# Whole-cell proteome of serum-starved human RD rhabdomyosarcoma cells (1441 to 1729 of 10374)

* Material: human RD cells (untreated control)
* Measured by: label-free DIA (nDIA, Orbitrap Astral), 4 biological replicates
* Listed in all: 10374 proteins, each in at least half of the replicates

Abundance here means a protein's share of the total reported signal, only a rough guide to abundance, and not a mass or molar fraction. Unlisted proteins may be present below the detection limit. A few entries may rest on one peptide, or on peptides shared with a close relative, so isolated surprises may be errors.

Putative RNA-binding protein Luc7-like 1 (LUC7L) [Q9NQ29]: 120 ppm; Protein diaphanous homolog 1 (DIAPH1) [O60610]: 120 ppm; Constitutive coactivator of PPAR-gamma-like protein 1 (FAM120A) [Q9NZB2]: 120 ppm; Isoleucine--tRNA ligase, mitochondrial (IARS2) [Q9NSE4]: 120 ppm; U6 snRNA-associated Sm-like protein LSm4 (LSM4) [Q9Y4Z0]: 120 ppm; Tubulin--tyrosine ligase-like protein 12 (TTLL12) [Q14166]: 120 ppm; Glyoxylate reductase/hydroxypyruvate reductase (GRHPR) [Q9UBQ7]: 120 ppm; ATP-dependent clpX-like chaperone, mitochondrial (CLPX) [O76031]: 120 ppm; Lysosomal acid lipase/cholesteryl ester hydrolase (LIPA) [P38571]: 120 ppm; Vesicle-associated membrane protein-associated protein B/C (VAPB) [O95292]: 120 ppm; Secretory carrier-associated membrane protein 3 (SCAMP3) [O14828]: 120 ppm; Signal transducer and activator of transcription 3 (STAT3) [P40763]: 120 ppm; Cysteine--tRNA ligase, cytoplasmic (CARS1) [P49589]: 120 ppm; Eukaryotic translation initiation factor 4 gamma 3 (EIF4G3) [O43432]: 120 ppm.
Lon protease homolog, mitochondrial (LONP1) [P36776]: 120 ppm; Nuclear pore complex protein Nup98-Nup96 (NUP98) [P52948]: 120 ppm; Nuclear pore complex protein Nup155 (NUP155) [O75694]: 120 ppm; Cytoplasmic aconitate hydratase (ACO1) [P21399]: 120 ppm; PC4 and SFRS1-interacting protein (PSIP1) [O75475]: 120 ppm; H/ACA ribonucleoprotein complex subunit DKC1 (DKC1) [O60832]: 120 ppm; Ribosome production factor 2 homolog (RPF2) [Q9H7B2]: 120 ppm; Tripeptidyl-peptidase 2 (TPP2) [P29144]: 120 ppm; Large ribosomal subunit protein bL19m (MRPL19) [P49406]: 120 ppm; Ubiquitin recognition factor in ER-associated degradation protein 1 (UFD1) [Q92890]: 120 ppm; Cartilage-associated protein (CRTAP) [O75718]: 120 ppm; Glutathione synthetase (GSS) [P48637]: 120 ppm; Ubiquitin-conjugating enzyme E2 D2 (UBE2D2) [P62837]: 120 ppm; Polymerase delta-interacting protein 2 (POLDIP2) [Q9Y2S7]: 120 ppm.
Protein LYRIC (MTDH) [Q86UE4]: 120 ppm; GTP-binding protein 4 (GTPBP4) [Q9BZE4]: 120 ppm; Thimet oligopeptidase (THOP1) [P52888]: 120 ppm; Fermitin family homolog 2 (FERMT2) [Q96AC1]: 120 ppm; Microtubule-associated protein 1B (MAP1B) [P46821]: 120 ppm; DNA topoisomerase I, mitochondrial (TOP1MT) [Q969P6]: 120 ppm; THO complex subunit 6 (THOC6) [Q86W42]: 120 ppm; Double-stranded RNA-specific adenosine deaminase (ADAR) [P55265]: 120 ppm; GTPase-activating protein and VPS9 domain-containing protein 1 (GAPVD1) [Q14C86]: 120 ppm; Epidermal growth factor receptor substrate 15-like 1 (EPS15L1) [Q9UBC2]: 120 ppm; N-acetylglucosamine-6-sulfatase (GNS) [P15586]: 120 ppm; ER membrane protein complex subunit 1 (EMC1) [Q8N766]: 120 ppm; LIM domain and actin-binding protein 1 (LIMA1) [Q9UHB6]: 120 ppm; Gamma-interferon-inducible protein 16 (IFI16) [Q16666]: 120 ppm.
SEC23-interacting protein (SEC23IP) [Q9Y6Y8]: 120 ppm; Regulator of microtubule dynamics protein 1 (RMDN1) [Q96DB5]: 120 ppm; Diablo IAP-binding mitochondrial protein (DIABLO) [Q9NR28]: 120 ppm; Protein Dr1 (DR1) [Q01658]: 120 ppm; Mesoderm-specific transcript homolog protein (MEST) [Q5EB52]: 120 ppm; Kinesin light chain 1 (KLC1) [Q07866]: 120 ppm; Transducin beta-like protein 3 (TBL3) [Q12788]: 120 ppm; C-Jun-amino-terminal kinase-interacting protein 4 (SPAG9) [O60271]: 120 ppm; Sodium bicarbonate cotransporter 3 (SLC4A7) [Q9Y6M7]: 120 ppm; Transportin-3 (TNPO3) [Q9Y5L0]: 120 ppm; NudC domain-containing protein 1 (NUDCD1) [Q96RS6]: 120 ppm; YTH domain-containing family protein 3 (YTHDF3) [Q7Z739]: 120 ppm; Emerin (EMD) [P50402]: 120 ppm; Prefoldin subunit 4 (PFDN4) [Q9NQP4]: 120 ppm.
Mitochondrial import receptor subunit TOM22 homolog (TOMM22) [Q9NS69]: 120 ppm; Dual specificity mitogen-activated protein kinase kinase 2 (MAP2K2) [P36507]: 120 ppm; Guanine nucleotide-binding protein G(I)/G(S)/G(T) subunit beta-1 (GNB1) [P62873]: 120 ppm; CCR4-NOT transcription complex subunit 1 (CNOT1) [A5YKK6]: 120 ppm; Replication factor C subunit 2 (RFC2) [P35250]: 120 ppm; Large ribosomal subunit protein bL17m (MRPL17) [Q9NRX2]: 120 ppm; Alpha-parvin (PARVA) [Q9NVD7]: 120 ppm; Nuclear pore complex protein Nup214 (NUP214) [P35658]: 120 ppm; Stearoyl-CoA desaturase (SCD) [O00767]: 120 ppm; Isocitrate dehydrogenase [NAD] subunit alpha, mitochondrial (IDH3A) [P50213]: 120 ppm; THO complex subunit 2 (THOC2) [Q8NI27]: 120 ppm; N-alpha-acetyltransferase 15, NatA auxiliary subunit (NAA15) [Q9BXJ9]: 120 ppm; L-lactate dehydrogenase A-like 6B (LDHAL6B) [Q9BYZ2]: 110 ppm; Tropomyosin beta chain (TPM2) [P07951]: 110 ppm.
Sorting nexin-6 (SNX6) [Q9UNH7]: 110 ppm; Electrogenic aspartate/glutamate antiporter SLC25A12, mitochondrial (SLC25A12) [O75746]: 110 ppm; U3 small nucleolar ribonucleoprotein protein IMP4 (IMP4) [Q96G21]: 110 ppm; Palmitoyl-protein thioesterase 1 (PPT1) [P50897]: 110 ppm; Vitamin K epoxide reductase complex subunit 1-like protein 1 (VKORC1L1) [Q8N0U8]: 110 ppm; Cleavage and polyadenylation specificity factor subunit 1 (CPSF1) [Q10570]: 110 ppm; Guanine nucleotide-binding protein G(i) subunit alpha-3 (GNAI3) [P08754]: 110 ppm; Structural maintenance of chromosomes protein 1A (SMC1A) [Q14683]: 110 ppm; Mammalian ependymin-related protein 1 (EPDR1) [Q9UM22]: 110 ppm; 182 kDa tankyrase-1-binding protein (TNKS1BP1) [Q9C0C2]: 110 ppm; Ran-binding protein 3 (RANBP3) [Q9H6Z4]: 110 ppm; Nucleoporin Nup37 (NUP37) [Q8NFH4]: 110 ppm; Galactokinase (GALK1) [P51570]: 110 ppm; Glycogen [starch] synthase, muscle (GYS1) [P13807]: 110 ppm.
Cytochrome b-c1 complex subunit Rieske, mitochondrial (UQCRFS1) [P47985]: 110 ppm; Reticulon-3 (RTN3) [O95197]: 110 ppm; CLIP-associating protein 1 (CLASP1) [Q7Z460]: 110 ppm; Beta-catenin-like protein 1 (CTNNBL1) [Q8WYA6]: 110 ppm; NADPH--cytochrome P450 reductase (POR) [P16435]: 110 ppm; DNA-directed RNA polymerase II subunit RPB2 (POLR2B) [P30876]: 110 ppm; Palladin (PALLD) [Q8WX93]: 110 ppm; Pre-B-cell leukemia transcription factor-interacting protein 1 (PBXIP1) [Q96AQ6]: 110 ppm; Pyruvate dehydrogenase E1 component subunit beta, mitochondrial (PDHB) [P11177]: 110 ppm; Sec1 family domain-containing protein 1 (SCFD1) [Q8WVM8]: 110 ppm; Vasodilator-stimulated phosphoprotein (VASP) [P50552]: 110 ppm; Putative cytochrome b-c1 complex subunit Rieske-like protein 1 (UQCRFS1P1) [P0C7P4]: 110 ppm; NADH dehydrogenase [ubiquinone] 1 beta subcomplex subunit 11, mitochondrial (NDUFB11) [Q9NX14]: 110 ppm; Dolichyl-diphosphooligosaccharide--protein glycosyltransferase subunit MAGT1 (MAGT1) [Q9H0U3]: 110 ppm.
Large ribosomal subunit protein mL45 (MRPL45) [Q9BRJ2]: 110 ppm; Protein NipSnap homolog 2 (NIPSNAP2) [O75323]: 110 ppm; ADP-ribosylation factor-like protein 8A (ARL8A) [Q96BM9]: 110 ppm; Elongator complex protein 3 (ELP3) [Q9H9T3]: 110 ppm; Kinesin-like protein KIF13B (KIF13B) [Q9NQT8]: 110 ppm; Sepiapterin reductase (SPR) [P35270]: 110 ppm; Cullin-3 (CUL3) [Q13618]: 110 ppm; Anamorsin (CIAPIN1) [Q6FI81]: 110 ppm; Eukaryotic translation initiation factor 2A (EIF2A) [Q9BY44]: 110 ppm; Ubiquitin-fold modifier 1 (UFM1) [P61960]: 110 ppm; tRNA methyltransferase 10 homolog C (TRMT10C) [Q7L0Y3]: 110 ppm; Serine/threonine-protein phosphatase PP1-beta catalytic subunit (PPP1CB) [P62140]: 110 ppm; Heat shock 70 kDa protein 4L (HSPA4L) [O95757]: 110 ppm; Serine/threonine-protein kinase PAK 1 (PAK1) [Q13153]: 110 ppm.
Serine/threonine-protein phosphatase 2A 56 kDa regulatory subunit gamma isoform (PPP2R5C) [Q13362]: 110 ppm; WW domain-binding protein 11 (WBP11) [Q9Y2W2]: 110 ppm; COP9 signalosome complex subunit 3 (COPS3) [Q9UNS2]: 110 ppm; RRP12-like protein (RRP12) [Q5JTH9]: 110 ppm; Ribulose-phosphate 3-epimerase (RPE) [Q96AT9]: 110 ppm; Structural maintenance of chromosomes protein 3 (SMC3) [Q9UQE7]: 110 ppm; Protein phosphatase 1 regulatory subunit 7 (PPP1R7) [Q15435]: 110 ppm; Calpastatin (CAST) [P20810]: 110 ppm; Protein dpy-30 homolog (DPY30) [Q9C005]: 110 ppm; Methylosome subunit pICln (CLNS1A) [P54105]: 110 ppm; Large ribosomal subunit protein eL42 (RPL36A) [P83881]: 110 ppm; YTH domain-containing family protein 2 (YTHDF2) [Q9Y5A9]: 110 ppm; Dehydrogenase/reductase SDR family member 7 (DHRS7) [Q9Y394]: 110 ppm; 3-hydroxyisobutyryl-CoA hydrolase, mitochondrial (HIBCH) [Q6NVY1]: 110 ppm.
Early endosome antigen 1 (EEA1) [Q15075]: 110 ppm; Integrin beta-1 (ITGB1) [P05556]: 110 ppm; Band 4.1-like protein 2 (EPB41L2) [O43491]: 110 ppm; Dihydropyrimidinase-related protein 1 (CRMP1) [Q14194]: 110 ppm; Dipeptidyl peptidase 9 (DPP9) [Q86TI2]: 110 ppm; 3-mercaptopyruvate sulfurtransferase (MPST) [P25325]: 110 ppm; Chromodomain-helicase-DNA-binding protein 3 (CHD3) [Q12873]: 110 ppm; 2',5'-phosphodiesterase 12 (PDE12) [Q6L8Q7]: 110 ppm; Replication protein A 32 kDa subunit (RPA2) [P15927]: 110 ppm; Exportin-T (XPOT) [O43592]: 110 ppm; Mitochondrial import receptor subunit TOM34 (TOMM34) [Q15785]: 110 ppm; Prenylcysteine oxidase 1 (PCYOX1) [Q9UHG3]: 110 ppm; Protein canopy homolog 2 (CNPY2) [Q9Y2B0]: 110 ppm; Ubiquitin-conjugating enzyme E2 T (UBE2T) [Q9NPD8]: 110 ppm.
Protein transport protein Sec61 subunit gamma (SEC61G) [P60059]: 110 ppm; Translation initiation factor eIF2B subunit gamma (EIF2B3) [Q9NR50]: 110 ppm; Ester hydrolase C11orf54 (C11orf54) [Q9H0W9]: 110 ppm; Protein C10 (C12orf57) [Q99622]: 110 ppm; Cell division cycle 5-like protein (CDC5L) [Q99459]: 110 ppm; RNA-binding protein 4 (RBM4) [Q9BWF3]: 110 ppm; Transmembrane 9 superfamily member 3 (TM9SF3) [Q9HD45]: 110 ppm; Centromere/kinetochore protein zw10 homolog (ZW10) [O43264]: 110 ppm; OCIA domain-containing protein 1 (OCIAD1) [Q9NX40]: 110 ppm; Pseudouridylate synthase 1 homolog (PUS1) [Q9Y606]: 110 ppm; Lysosome membrane protein 2 (SCARB2) [Q14108]: 110 ppm; AP-1 complex subunit mu-1 (AP1M1) [Q9BXS5]: 110 ppm; Guanine nucleotide-binding protein subunit alpha-11 (GNA11) [P29992]: 110 ppm; Large ribosomal subunit protein mL37 (MRPL37) [Q9BZE1]: 110 ppm.
RANBP2-like and GRIP domain-containing protein 8 (RGPD8) [O14715]: 110 ppm; Glutathione S-transferase LANCL1 (LANCL1) [O43813]: 110 ppm; Treacle protein (TCOF1) [Q13428]: 110 ppm; Serine/threonine-protein phosphatase CPPED1 (CPPED1) [Q9BRF8]: 110 ppm; Dual specificity mitogen-activated protein kinase kinase 1 (MAP2K1) [Q02750]: 110 ppm; Proline-, glutamic acid- and leucine-rich protein 1 (PELP1) [Q8IZL8]: 110 ppm; Protein O-glucosyltransferase 3 (POGLUT3) [Q7Z4H8]: 110 ppm; Rab-like protein 6 (RABL6) [Q3YEC7]: 110 ppm; Phosphatidylinositol-3-phosphatase SAC1 (SACM1L) [Q9NTJ5]: 110 ppm; Proteasome assembly chaperone 2 (PSMG2) [Q969U7]: 110 ppm; DnaJ homolog subfamily C member 10 (DNAJC10) [Q8IXB1]: 110 ppm; Vacuolar protein sorting-associated protein 29 (VPS29) [Q9UBQ0]: 110 ppm; BOS complex subunit NOMO2 (NOMO2) [Q5JPE7]: 110 ppm; Four and a half LIM domains protein 1 (FHL1) [Q13642]: 110 ppm.
UDP-N-acetylglucosamine--peptide N-acetylglucosaminyltransferase 110 kDa subunit (OGT) [O15294]: 110 ppm; Putative phospholipase B-like 2 (PLBD2) [Q8NHP8]: 110 ppm; Clathrin interactor 1 (CLINT1) [Q14677]: 110 ppm; PHD finger-like domain-containing protein 5A (PHF5A) [Q7RTV0]: 110 ppm; Protein FAM98A (FAM98A) [Q8NCA5]: 110 ppm; Hydroxymethylglutaryl-CoA synthase, cytoplasmic (HMGCS1) [Q01581]: 110 ppm; Cytochrome b-c1 complex subunit 9 (UQCR10) [Q9UDW1]: 110 ppm; Protein FAM162A (FAM162A) [Q96A26]: 110 ppm; Dehydrogenase/reductase SDR family member 6 (BDH2) [Q9BUT1]: 110 ppm; Laminin subunit gamma-1 (LAMC1) [P11047]: 110 ppm; Ubiquilin-1 (UBQLN1) [Q9UMX0]: 110 ppm; Serine/arginine repetitive matrix protein 1 (SRRM1) [Q8IYB3]: 110 ppm; AP-3 complex subunit mu-1 (AP3M1) [Q9Y2T2]: 110 ppm; Protein S100-A16 (S100A16) [Q96FQ6]: 110 ppm.
Protein MEMO1 (MEMO1) [Q9Y316]: 110 ppm; FAS-associated factor 2 (FAF2) [Q96CS3]: 110 ppm; LRP chaperone MESD (MESD) [Q14696]: 110 ppm; Protein unc-45 homolog A (UNC45A) [Q9H3U1]: 100 ppm; Beta-hexosaminidase subunit beta (HEXB) [P07686]: 100 ppm; Exportin-7 (XPO7) [Q9UIA9]: 100 ppm; Protein kinase C and casein kinase substrate in neurons protein 2 (PACSIN2) [Q9UNF0]: 100 ppm; Rap1 GTPase-GDP dissociation stimulator 1 (RAP1GDS1) [P52306]: 100 ppm; U4/U6 small nuclear ribonucleoprotein Prp31 (PRPF31) [Q8WWY3]: 100 ppm; Kinesin heavy chain isoform 5C (KIF5C) [O60282]: 100 ppm; Translin-associated protein X (TSNAX) [Q99598]: 100 ppm; Cytokine-like nuclear factor N-PAC (GLYR1) [Q49A26]: 100 ppm; Elongator complex protein 1 (ELP1) [O95163]: 100 ppm; Transcription elongation factor A protein 1 (TCEA1) [P23193]: 100 ppm.
Cytochrome b-c1 complex subunit 8 (UQCRQ) [O14949]: 100 ppm; Luc7-like protein 3 (LUC7L3) [O95232]: 100 ppm; Mitochondrial import receptor subunit TOM20 homolog (TOMM20) [Q15388]: 100 ppm; Ras-related protein Ral-B (RALB) [P11234]: 100 ppm; Nuclear pore complex protein Nup133 (NUP133) [Q8WUM0]: 100 ppm; C-terminal-binding protein 1 (CTBP1) [Q13363]: 100 ppm; Large ribosomal subunit protein mL38 (MRPL38) [Q96DV4]: 100 ppm; Protein NipSnap homolog 3A (NIPSNAP3A) [Q9UFN0]: 100 ppm; G-rich sequence factor 1 (GRSF1) [Q12849]: 100 ppm; Large ribosomal subunit protein mL46 (MRPL46) [Q9H2W6]: 100 ppm; Nucleobindin-1 (NUCB1) [Q02818]: 100 ppm; V-type proton ATPase subunit B, kidney isoform (ATP6V1B1) [P15313]: 100 ppm; Histone-arginine methyltransferase CARM1 (CARM1) [Q86X55]: 100 ppm; Cytochrome c oxidase subunit NDUFA4 (NDUFA4) [O00483]: 100 ppm.
Serine--tRNA ligase, mitochondrial (SARS2) [Q9NP81]: 100 ppm; Glutathione peroxidase 1 (GPX1) [P07203]: 100 ppm; Cation-independent mannose-6-phosphate receptor (IGF2R) [P11717]: 100 ppm; Histone deacetylase complex subunit SAP18 (SAP18) [O00422]: 100 ppm; SPARC (SPARC) [P09486]: 100 ppm; Methionine aminopeptidase 2 (METAP2) [P50579]: 100 ppm; Condensin complex subunit 3 (NCAPG) [Q9BPX3]: 100 ppm; Ribonucleoprotein PTB-binding 1 (RAVER1) [Q8IY67]: 100 ppm; STE20/SPS1-related proline-alanine-rich protein kinase (STK39) [Q9UEW8]: 100 ppm; Protein PALS2 (PALS2) [Q9NZW5]: 100 ppm; Probable ATP-dependent RNA helicase DDX46 (DDX46) [Q7L014]: 100 ppm; WASH complex subunit 5 (WASHC5) [Q12768]: 100 ppm; E3 ubiquitin-protein ligase HUWE1 (HUWE1) [Q7Z6Z7]: 100 ppm; Chromatin target of PRMT1 protein (CHTOP) [Q9Y3Y2]: 100 ppm.
cAMP-dependent protein kinase catalytic subunit beta (PRKACB) [P22694]: 100 ppm; Endothelial protein C receptor (PROCR) [Q9UNN8]: 100 ppm; SH3 domain-containing kinase-binding protein 1 (SH3KBP1) [Q96B97]: 100 ppm; E3 ubiquitin-protein ligase TRIP12 (TRIP12) [Q14669]: 100 ppm; Integrin-linked kinase-associated serine/threonine phosphatase 2C (ILKAP) [Q9H0C8]: 100 ppm; Myc box-dependent-interacting protein 1 (BIN1) [O00499]: 100 ppm; Exosome complex exonuclease RRP44 (DIS3) [Q9Y2L1]: 100 ppm; Apoptosis regulator BAX (BAX) [Q07812]: 100 ppm; Adapter molecule crk (CRK) [P46108]: 100 ppm; RanBP2-like and GRIP domain-containing protein 4 (RGPD4) [Q7Z3J3]: 100 ppm; Estradiol 17-beta-dehydrogenase 11 (HSD17B11) [Q8NBQ5]: 100 ppm; NADH dehydrogenase [ubiquinone] 1 alpha subcomplex subunit 8 (NDUFA8) [P51970]: 100 ppm; Large ribosomal subunit protein bL33m (MRPL33) [O75394]: 100 ppm; Endoplasmic reticulum aminopeptidase 1 (ERAP1) [Q9NZ08]: 100 ppm.
Caspase-3 (CASP3) [P42574]: 100 ppm; Ribosome biogenesis protein WDR12 (WDR12) [Q9GZL7]: 100 ppm; Tyrosine--tRNA ligase, mitochondrial (YARS2) [Q9Y2Z4]: 100 ppm; HLA class I histocompatibility antigen, A alpha chain (HLA-A) [P04439]: 100 ppm; U6 snRNA-associated Sm-like protein LSm5 (LSM5) [Q9Y4Y9]: 100 ppm; Acetyl-CoA carboxylase 1 (ACACA) [Q13085]: 100 ppm; Stomatin (STOM) [P27105]: 100 ppm; Large ribosomal subunit protein uL15m (MRPL15) [Q9P015]: 100 ppm; Glutamate--cysteine ligase regulatory subunit (GCLM) [P48507]: 100 ppm; Nuclear pore complex protein Nup153 (NUP153) [P49790]: 100 ppm; Dynein light chain Tctex-type 1 (DYNLT1) [P63172]: 100 ppm; Multifunctional methyltransferase subunit TRM112-like protein (TRMT112) [Q9UI30]: 100 ppm; Ubiquitin-conjugating enzyme E2 D3 (UBE2D3) [P61077]: 100 ppm; Dolichyl-diphosphooligosaccharide--protein glycosyltransferase subunit STT3B (STT3B) [Q8TCJ2]: 100 ppm.
Splicing factor 3B subunit 4 (SF3B4) [Q15427]: 100 ppm; Elongation factor G, mitochondrial (GFM1) [Q96RP9]: 100 ppm; Bystin (BYSL) [Q13895]: 100 ppm; Transcription elongation regulator 1 (TCERG1) [O14776]: 100 ppm; Peptidyl-prolyl cis-trans isomerase FKBP11 (FKBP11) [Q9NYL4]: 100 ppm; Large ribosomal subunit protein mL62 (MRPL58) [Q14197]: 100 ppm; Cell adhesion molecule CEACAM5 (CEACAM5) [P06731]: 100 ppm; Galactose mutarotase (GALM) [Q96C23]: 100 ppm; ATP-dependent RNA helicase DHX30 (DHX30) [Q7L2E3]: 100 ppm; Dynein light chain 2, cytoplasmic (DYNLL2) [Q96FJ2]: 100 ppm; Protein enabled homolog (ENAH) [Q8N8S7]: 99 ppm; Retinol dehydrogenase 11 (RDH11) [Q8TC12]: 99 ppm; Probable E3 ubiquitin-protein ligase IRF2BPL (IRF2BPL) [Q9H1B7]: 99 ppm; Proteolipid protein 2 (PLP2) [Q04941]: 99 ppm.
COP9 signalosome complex subunit 2 (COPS2) [P61201]: 99 ppm; Polymerase delta-interacting protein 3 (POLDIP3) [Q9BY77]: 99 ppm; Transcription initiation factor IIB (GTF2B) [Q00403]: 99 ppm; Endoplasmic reticulum-Golgi intermediate compartment protein 1 (ERGIC1) [Q969X5]: 99 ppm; Heat shock 70 kDa protein 14 (HSPA14) [Q0VDF9]: 99 ppm; Endophilin-A1 (SH3GL2) [Q99962]: 99 ppm; Clustered mitochondria protein homolog (CLUH) [O75153]: 99 ppm; U6 snRNA-associated Sm-like protein LSm7 (LSM7) [Q9UK45]: 99 ppm; Nuclear cap-binding protein subunit 2 (NCBP2) [P52298]: 98 ppm; Nucleolysin TIAR (TIAL1) [Q01085]: 98 ppm; Alpha-2-macroglobulin receptor-associated protein (LRPAP1) [P30533]: 98 ppm; Ubiquitin carboxyl-terminal hydrolase 39 (USP39) [Q53GS9]: 98 ppm; Protein Red (IK) [Q13123]: 98 ppm; Transmembrane 9 superfamily member 4 (TM9SF4) [Q92544]: 98 ppm.
COP9 signalosome complex subunit 1 (GPS1) [Q13098]: 98 ppm; ATP-binding cassette sub-family F member 2 (ABCF2) [Q9UG63]: 98 ppm; H/ACA ribonucleoprotein complex subunit 1 (GAR1) [Q9NY12]: 98 ppm; Alpha-globin transcription factor CP2 (TFCP2) [Q12800]: 98 ppm; TBC1 domain family member 13 (TBC1D13) [Q9NVG8]: 98 ppm; Aflatoxin B1 aldehyde reductase member 2 (AKR7A2) [O43488]: 98 ppm; Myosin regulatory light chain 11 (MYL11) [Q96A32]: 97 ppm; Dolichyl-diphosphooligosaccharide--protein glycosyltransferase subunit KCP2 (KRTCAP2) [Q8N6L1]: 97 ppm; U6 snRNA-associated Sm-like protein LSm8 (LSM8) [O95777]: 97 ppm.